Title: Cdkn2a (Tumor suppressor ARF) in Mus musculus

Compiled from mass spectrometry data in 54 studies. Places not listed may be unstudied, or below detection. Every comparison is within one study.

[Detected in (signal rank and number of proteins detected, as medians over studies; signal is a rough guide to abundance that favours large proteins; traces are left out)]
MEF cells: #880 of 5100 (1 study)
iKras PDAC cells: #910 of 5100 (1 study)
CD8+ T cells: #1100 of 6600 (5 studies, 930 to 4300)
mast cells: #1600 of 6600 (1 study)
Pfa1 embryonic fibroblasts: #880 of 1900 (1 study)
AML cells: #1600 of 5600 (1 study)
lung tumor-derived cells: #1000 of 1800 (1 study)
Pfa1 cells: #1600 of 4100 (1 study)
pancreatic cancer cells: #2300 of 7100 (1 study)
NCU10K cells: #1800 of 3600 (1 study)
NSC-34 cells: #2400 of 6300 (1 study)
embryonic fibroblasts: #2100 of 4700 (13 studies, middle half 1100 to 2800)
LM3 cells: #2400 of 5800 (1 study)
kidney medullary cells: #2000 of 4200 (1 study)
primary myoblasts: #2400 of 5000 (2 studies, 2100 to 2800)
cytotoxic T cells: #2800 of 6300 (2 studies)
Hoxb8 progenitor cells: #2400 of 4800 (1 study)
CLU177 cells: #2400 of 4100 (1 study)
fibroblasts: #3300 of 6400 (2 studies, 1500 to 5100)
MutuDC cells: #3400 of 6400 (1 study)
embryonic stem cells: #3100 of 5400 (2 studies, 2700 to 3500)
spermatogonia: #3800 of 7300 (1 study)
mIMCD3 cells: #3500 of 5400 (1 study)
lung adenocarcinoma cells: #3800 of 5500 (1 study)
spinal cord stem cell cultures: #5300 of 7700 (1 study)

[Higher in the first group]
splenic CD23+ B cells from mice, purified and stimulated in vitro; TLR9 ligand added vs none, in wild-type B cells stimulated with anti-IgM and anti-CD40: 2.9x (n=4)
splenic CD23+ B cells from mice, purified and stimulated in vitro; TLR9 ligand added vs none, in Rock1 knockout B cells stimulated with anti-IgM and anti-CD40: 3.6x (n=4)
mouse embryonic fibroblasts and early iPSC colonies during reprogramming with Yamanaka factors; CYLD-deficient vs wild-type, day 3 of reprogramming: 1.8x (n=3)
mouse embryonic fibroblasts and early iPSC colonies during reprogramming with Yamanaka factors; day 3 vs day 0 of reprogramming, CYLD-deficient: 1.5x (n=3)
mouse H2.35 liver epithelial cells; 0.3 µM remdesivir plus 6 µM ivermectin vs infected DMSO control: 5.5x (n=3)
mouse H2.35 liver epithelial cells; 10 µM remdesivir vs infected DMSO control: 4.5x (n=3)
mouse H2.35 liver epithelial cells; remdesivir plus ivermectin vs 0.3 µM remdesivir alone, both infected: 3.5x (n=3)
cultured primary mouse mast cells; IgE and IL-33 vs untreated: 1.6x (n=4)
cultured primary mouse mast cells; IL-4 and IL-33 vs untreated: 2.1x (n=4)
cultured primary mouse mast cells; IgE, IL-4 and IL-33 vs untreated: 2.3x (n=4)
MutuDC dendritic cell line from mouse; CpG vs mock: 3.3x (n=3)

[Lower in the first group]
activated OT-1 CD8 T cells expanded in culture from mouse lymph nodes, fixed and sorted by cell cycle phase; late G1 (high phospho-Rb) vs G0/early G1 (low phospho-Rb): 2.5x (n=3)
in vitro activated cytotoxic T lymphocytes from mouse, maintained in IL-2; Usp30 knockout vs wild type, both restimulated with anti-CD3 for 4.5 h: 3.2x (n=4)
mouse embryonic stem cells (E14TG2a) differentiated towards epiblast-like cells; 48 h of epiblast-like cell induction vs untreated: 1.8x (n=4)
mouse embryonic stem cells (E14TG2a) differentiated towards epiblast-like cells; 72 h of epiblast-like cell induction vs untreated: quantified only in 0 min (n=4)
mouse E14Tg2a embryonic stem cells; serum/LIF steady state vs 2iL ground state: 4x (n=3)
neutrophils differentiated from mouse Hoxb8 cells for 4 days vs mouse Hoxb8 cell-derived progenitors, before differentiation; day 4 neutrophils vs day 0 progenitors, control cells: quantified only in d0 control (n=3)
Lin-negative leukemia stem cells sorted from spleens of leukemic mice; Slc6a6 (TauT) knockout vs wild type: 2x (n=5)
macrophages differentiated in culture from mouse Hoxb8 progenitors with M-CSF; LPS (100 ng/ml, 24 h) vs untrained: 2.2x (n=4)
macrophages differentiated in culture from mouse Hoxb8 progenitors with M-CSF; poly(I:C) (10 µg/ml, 24 h) vs untrained: 1.6x (n=4)
mouse MBEC4 brain microvascular endothelial cells; low arginine vs normal arginine medium, both with DMSO: 3x (n=3)
mouse MBEC4 brain microvascular endothelial cells; low arginine vs normal arginine medium, both with GCN2iB: 4.4x (n=3)
sorted male germ cells from mouse testis; zygotene vs leptotene spermatocytes: 1.6x (n=3)

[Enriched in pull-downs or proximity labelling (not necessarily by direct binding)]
anti-FLAG pull-downs from Atg7 knockout mouse embryonic fibroblasts; ATG7(2) pull-down vs empty vector pull-down: 8x (n=3)

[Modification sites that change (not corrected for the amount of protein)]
S81 phosphorylation (Q64364-2): mouse NMuMG mammary epithelial cells stably expressing the indicated construct; Fgfr2 lacking exon 18 overexpression vs GFP: 1.8x higher (n=4)
S81 phosphorylation (Q64364-2): mouse NMuMG mammary epithelial cells stably expressing the indicated construct; Fgfr2 lacking exon 18 vs full-length Fgfr2: 1.8x higher (n=4)
S81 phosphorylation (Q64364-2): mouse NMuMG mammary epithelial cells stably expressing the indicated construct; Fgfr2 lacking exon 18 fused to Bicc1 vs full-length Fgfr2 fused to Bicc1: 1.8x higher (n=3)